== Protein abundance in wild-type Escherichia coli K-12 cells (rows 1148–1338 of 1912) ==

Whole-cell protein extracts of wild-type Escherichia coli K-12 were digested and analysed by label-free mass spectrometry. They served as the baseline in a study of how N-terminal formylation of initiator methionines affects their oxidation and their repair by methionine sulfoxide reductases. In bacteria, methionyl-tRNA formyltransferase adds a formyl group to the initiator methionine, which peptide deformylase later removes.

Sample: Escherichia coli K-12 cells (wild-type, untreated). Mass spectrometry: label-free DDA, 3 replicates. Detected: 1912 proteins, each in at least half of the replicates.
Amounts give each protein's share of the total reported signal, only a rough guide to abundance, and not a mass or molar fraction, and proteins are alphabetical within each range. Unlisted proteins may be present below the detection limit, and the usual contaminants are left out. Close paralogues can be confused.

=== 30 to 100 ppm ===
- aroD (3-dehydroquinate dehydratase)
- cysZ (Sulfate transporter CysZ)
- dgcQ (Probable diguanylate cyclase DgcQ)
- dkgB (Methylglyoxal reductase DkgB)
- fadD (Long-chain-fatty-acid--CoA ligase)
- frdD (Fumarate reductase subunit D)
- ftsE (Cell division ATP-binding protein FtsE)
- fucR (L-fucose operon activator)
- glpC (Anaerobic glycerol-3-phosphate dehydrogenase subunit C)
- gmhB (D-glycero-beta-D-manno-heptose-1,7-bisphosphate 7-phosphatase)
- mdtK (Multidrug resistance protein MdtK)
- metJ (Met repressor)
- mlaF (Intermembrane phospholipid transport system ATP-binding protein MlaF)
- mrcB (Penicillin-binding protein 1B)
- ptrA (Protease 3)
- pxpC (5-oxoprolinase subunit C)
- qorB (Quinone oxidoreductase 2)
- uvrY (Response regulator UvrY)
- yadG (Uncharacterized ABC transporter ATP-binding protein YadG)
- yceB (Uncharacterized lipoprotein YceB)
- yhhW (Quercetin 2,3-dioxygenase)
- zntA (Zinc/cadmium/lead-transporting P-type ATPase)

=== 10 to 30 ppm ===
- alaC (Glutamate-pyruvate aminotransferase AlaC)
- amiA (N-acetylmuramoyl-L-alanine amidase AmiA)
- amiC (N-acetylmuramoyl-L-alanine amidase AmiC)
- argP (HTH-type transcriptional regulator ArgP)
- aroH (Phospho-2-dehydro-3-deoxyheptonate aldolase, Trp-sensitive)
- artP (Arginine transport ATP-binding protein ArtP)
- asmA (Protein AsmA)
- bfr (Bacterioferritin)
- btuR (Corrinoid adenosyltransferase)
- cfa (Cyclopropane-fatty-acyl-phospholipid synthase)
- cheR (Chemotaxis protein methyltransferase)
- cpdA (3',5'-cyclic adenosine monophosphate phosphodiesterase CpdA)
- cpxA (Sensor histidine kinase CpxA)
- csiE (Stationary phase-inducible protein CsiE)
- csrA (Carbon storage regulator)
- cueO (Multicopper oxidase CueO)
- curA (NADPH-dependent curcumin reductase)
- cyoD (Cytochrome bo(3) ubiquinol oxidase subunit 4)
- cysG (Siroheme synthase)
- dedD (Cell division protein DedD)
- degS (Serine endoprotease DegS)
- dgkA (Diacylglycerol kinase)
- dgoR (Galactonate operon transcriptional repressor)
- dhaM (PEP-dependent dihydroxyacetone kinase, phosphoryl donor subunit DhaM)
- diaA (DnaA initiator-associating protein DiaA)
- djlA (Co-chaperone protein DjlA)
- dnaB (Replicative DNA helicase DnaB)
- dnaX (DNA polymerase III subunit tau)
- dsbD (Thiol:disulfide interchange protein DsbD)
- dsbG (Thiol:disulfide interchange protein DsbG)
- emrA (Multidrug export protein EmrA)
- envC (Murein hydrolase activator EnvC)
- eptC (Phosphoethanolamine transferase EptC)
- erfK (Probable L,D-transpeptidase ErfK/SrfK)
- fabR (HTH-type transcriptional repressor FabR)
- fadA (3-ketoacyl-CoA thiolase FadA)
- fadB (Fatty acid oxidation complex subunit alpha)
- fadH (2,4-dienoyl-CoA reductase [(2E)-enoyl-CoA-producing])
- fliI (Flagellum-specific ATP synthase)
- fliO (Flagellar protein FliO)
- fliP (Flagellar biosynthetic protein FliP)
- ftsP (Cell division protein FtsP)
- fxsA (UPF0716 protein FxsA)
- gabT (4-aminobutyrate aminotransferase GabT)
- glcG (Protein GlcG)
- glnD (Bifunctional uridylyltransferase/uridylyl-removing enzyme)
- glnG (DNA-binding transcriptional regulator NtrC)
- gloB (Hydroxyacylglutathione hydrolase GloB)
- glpR (Glycerol-3-phosphate regulon repressor)
- glpX (Fructose-1,6-bisphosphatase 1 class 2)
- gppA (Guanosine-5'-triphosphate,3'-diphosphate pyrophosphatase)
- gsk (Guanosine-inosine kinase)
- gudD (Glucarate dehydratase)
- hemG (Protoporphyrinogen IX dehydrogenase [quinone])
- hexR (HTH-type transcriptional regulator HexR)
- hscB (Co-chaperone protein HscB)
- hyuA (D-phenylhydantoinase)
- ilvE (Branched-chain-amino-acid aminotransferase)
- ispB (Octaprenyl diphosphate synthase)
- ispF (2-C-methyl-D-erythritol 2,4-cyclodiphosphate synthase)
- ispU (Ditrans,polycis-undecaprenyl-diphosphate synthase ((2E,6E)-farnesyl-diphosphate specific))
- kdsC (3-deoxy-D-manno-octulosonate 8-phosphate phosphatase KdsC)
- lapA (Lipopolysaccharide assembly protein A)
- lldP (L-lactate permease)
- lnt (Apolipoprotein N-acyltransferase)
- lolC (Lipoprotein-releasing system transmembrane protein LolC)
- lptF (Lipopolysaccharide export system permease protein LptF)
- lsrF (3-hydroxy-5-phosphonooxypentane-2,4-dione thiolase)
- mak (Fructokinase)
- malQ (4-alpha-glucanotransferase)
- malY (Protein MalY)
- metH (Methionine synthase)
- mglC (Galactose/methyl galactoside import permease protein MglC)
- mlaE (Intermembrane phospholipid transport system permease protein MlaE)
- mltB (Membrane-bound lytic murein transglycosylase B)
- mntR (Transcriptional regulator MntR)
- mprA (Transcriptional repressor MprA)
- mreC (Cell shape-determining protein MreC)
- mukF (Chromosome partition protein MukF)
- nagK (N-acetyl-D-glucosamine kinase)
- nanE (Putative N-acetylmannosamine-6-phosphate 2-epimerase)
- nanY (2,7-anhydro-N-acetylneuraminate hydratase)
- nemA (N-ethylmaleimide reductase)
- nhaA (Na(+)/H(+) antiporter NhaA)
- nlpE (Lipoprotein NlpE)
- nlpI (Lipoprotein NlpI)
- nudK (GDP-mannose pyrophosphatase)
- panZ (PanD regulatory factor)
- patZ (Peptidyl-lysine N-acetyltransferase PatZ)
- pdeH (Cyclic di-GMP phosphodiesterase PdeH)
- pheA (Bifunctional chorismate mutase/prephenate dehydratase)
- prlF (Antitoxin PrlF)
- prmA (Ribosomal protein L11 methyltransferase)
- pstB (Phosphate import ATP-binding protein PstB)
- ptsN (Nitrogen regulatory protein)
- purD (Phosphoribosylamine--glycine ligase)
- purM (Phosphoribosylformylglycinamidine cyclo-ligase)
- purT (Formate-dependent phosphoribosylglycinamide formyltransferase)
- pyrD (Dihydroorotate dehydrogenase (quinone))
- queA (S-adenosylmethionine:tRNA ribosyltransferase-isomerase)
- queD (6-carboxy-5,6,7,8-tetrahydropterin synthase)
- queE (7-carboxy-7-deazaguanine synthase)
- ratA (Ribosome association toxin RatA)
- recR (Recombination protein RecR)
- rlhA (23S rRNA 5-hydroxycytidine C2501 synthase)
- rlmG (Ribosomal RNA large subunit methyltransferase G)
- rlmH (Ribosomal RNA large subunit methyltransferase H)
- rpiB (Ribose-5-phosphate isomerase B)
- rpoE (ECF RNA polymerase sigma-E factor)
- rsmG (Ribosomal RNA small subunit methyltransferase G)
- rspR (HTH-type transcriptional repressor RspR)
- rstA (Transcriptional regulatory protein RstA)
- sad (Succinate semialdehyde dehydrogenase [NAD(P)+] Sad)
- selA (L-seryl-tRNA(Sec) selenium transferase)
- slt (Soluble lytic murein transglycosylase)
- spy (Periplasmic chaperone Spy)
- srlA (PTS system glucitol/sorbitol-specific EIIC component)
- sseB (Protein SseB)
- tesB (Acyl-CoA thioesterase 2)
- trkA (Trk system potassium uptake protein TrkA)
- trpA (Tryptophan synthase alpha chain)
- truA (tRNA pseudouridine synthase A)
- truB (tRNA pseudouridine synthase B)
- tyrR (HTH-type transcriptional regulatory protein TyrR)
- uidR (HTH-type transcriptional regulator UidR)
- uvrD (DNA helicase II)
- waaU (Putative lipopolysaccharide heptosyltransferase 4)
- wbbJ (Putative lipopolysaccharide biosynthesis O-acetyl transferase WbbJ)
- wecA (Undecaprenyl-phosphate alpha-N-acetylglucosaminyl 1-phosphate transferase)
- wecB (UDP-N-acetylglucosamine 2-epimerase)
- yahK (Aldehyde reductase YahK)
- ybaL (Putative cation/proton antiporter YbaL)
- ybbO (Uncharacterized oxidoreductase YbbO)
- ybeD (UPF0250 protein YbeD)
- ybjS (Uncharacterized protein YbjS)
- ybjX (Uncharacterized protein YbjX)
- ycbZ (Putative Lon protease homolog)
- yccA (Modulator of FtsH protease YccA)
- ycfH (Uncharacterized metal-dependent hydrolase YcfH)
- ycjF (UPF0283 membrane protein YcjF)
- ydcH (Uncharacterized protein YdcH)
- ydgJ (Uncharacterized oxidoreductase YdgJ)
- ydiJ (D-2-hydroxyglutarate dehydrogenase)
- yfaY (NMN amidohydrolase-like protein YfaY)
- yfcZ (UPF0381 protein YfcZ)
- yfdI (Uncharacterized protein YfdI)
- yfeD (Uncharacterized protein YfeD)
- yffB (Protein YffB)
- yfhM (Alpha-2-macroglobulin)
- ygeR (Uncharacterized lipoprotein YgeR)
- yggL (Uncharacterized protein YggL)
- yggT (Uncharacterized protein YggT)
- ygiQ (UPF0313 protein YgiQ)
- yhaJ (Probable HTH-type transcriptional regulator YhaJ)
- yheS (Probable ATP-binding protein YheS)
- yhfA (Protein YhfA)
- yicH (AsmA family protein YicH)
- yieP (Uncharacterized HTH-type transcriptional regulator YieP)
- yigB (5-amino-6-(5-phospho-D-ribitylamino)uracil phosphatase YigB)
- yjbD (Uncharacterized protein YjbD)
- yjbJ (UPF0337 protein YjbJ)
- yjcH (Inner membrane protein YjcH)
- yjiM (Putative dehydratase subunit YjiM)
- ykfB (Uncharacterized protein YkfB)
- ymdB (O-acetyl-ADP-ribose deacetylase)
- ypfJ (Uncharacterized protein YpfJ)
- yqhA (UPF0114 protein YqhA)
- yqjC (Protein YqjC)
- znuA (High-affinity zinc uptake system protein ZnuA)